**Chlamydomonas reinhardtii CHLRE_06g263250v5 (Uncharacterized protein)**

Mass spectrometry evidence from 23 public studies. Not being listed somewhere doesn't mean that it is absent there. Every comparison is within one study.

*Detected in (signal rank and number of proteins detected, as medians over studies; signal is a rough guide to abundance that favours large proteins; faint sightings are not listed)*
cultured cells  #88 of 2600 (19 studies, middle half 51 to 140)

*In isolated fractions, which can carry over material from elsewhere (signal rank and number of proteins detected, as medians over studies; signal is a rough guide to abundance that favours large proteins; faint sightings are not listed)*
cultured cells, thylakoid membranes  #61 of 1300 (1 study)
cultured cells, thylakoids  #110 of 2200 (1 study)
cultured cells, membranes  #120 of 1800 (1 study)
cultured cells, lipid droplets  #110 of 390 (1 study)

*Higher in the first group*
high light for 24 h vs normal light, in Chlamydomonas reinhardtii cells grown photoautotrophically in TP medium (strains CC-124, CC-125 and CC-4375 IFT46::YFP): 1.7× (n=12)

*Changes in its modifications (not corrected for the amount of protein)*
S167 phosphorylation (CHLRE_06g263250v5): high light for 24 h vs normal light, in Chlamydomonas reinhardtii cells grown photoautotrophically in TP medium (strains CC-124, CC-125 and CC-4375 IFT46::YFP): 1.8× higher (n=12)
S189 phosphorylation (CHLRE_06g263250v5): PetD ΔN vs wild type, in Chlamydomonas reinhardtii cells: quantified only in PetD ΔN (n=4)
S268 phosphorylation (CHLRE_06g263250v5): high light for 24 h vs normal light, in Chlamydomonas reinhardtii cells grown photoautotrophically in TP medium (strains CC-124, CC-125 and CC-4375 IFT46::YFP): 1.7× higher (n=12)
S3016 and/or S3018 phosphorylation (CHLRE_06g263250v5): PetD ΔN vs wild type, in Chlamydomonas reinhardtii cells: 2.2× higher (n=4)
S3221 phosphorylation (CHLRE_06g263250v5): high light for 24 h vs normal light, in Chlamydomonas reinhardtii cells grown photoautotrophically in TP medium (strains CC-124, CC-125 and CC-4375 IFT46::YFP): 2.1× higher (n=12)
S3325 phosphorylation (CHLRE_06g263250v5): high light for 24 h vs normal light, in Chlamydomonas reinhardtii cells grown photoautotrophically in TP medium (strains CC-124, CC-125 and CC-4375 IFT46::YFP): 2.6× higher (n=12)
S3664 phosphorylation (CHLRE_06g263250v5): high light for 24 h vs normal light, in Chlamydomonas reinhardtii cells grown photoautotrophically in TP medium (strains CC-124, CC-125 and CC-4375 IFT46::YFP): 1.6× lower (n=12)
S58 phosphorylation (CHLRE_06g263250v5): high light for 24 h vs normal light, in Chlamydomonas reinhardtii cells grown photoautotrophically in TP medium (strains CC-124, CC-125 and CC-4375 IFT46::YFP): 15× higher (n=12)
S72 phosphorylation (CHLRE_06g263250v5): high light for 24 h vs normal light, in Chlamydomonas reinhardtii cells grown photoautotrophically in TP medium (strains CC-124, CC-125 and CC-4375 IFT46::YFP): 6.2× higher (n=12)
S82 phosphorylation (CHLRE_06g263250v5): high light for 24 h vs normal light, in Chlamydomonas reinhardtii cells grown photoautotrophically in TP medium (strains CC-124, CC-125 and CC-4375 IFT46::YFP): 5.5× higher (n=12)
S86 phosphorylation (CHLRE_06g263250v5): high light for 24 h vs normal light, in Chlamydomonas reinhardtii cells grown photoautotrophically in TP medium (strains CC-124, CC-125 and CC-4375 IFT46::YFP): 4.8× higher (n=12)
S87 phosphorylation (CHLRE_06g263250v5): high light for 24 h vs normal light, in Chlamydomonas reinhardtii cells grown photoautotrophically in TP medium (strains CC-124, CC-125 and CC-4375 IFT46::YFP): 5.8× higher (n=12)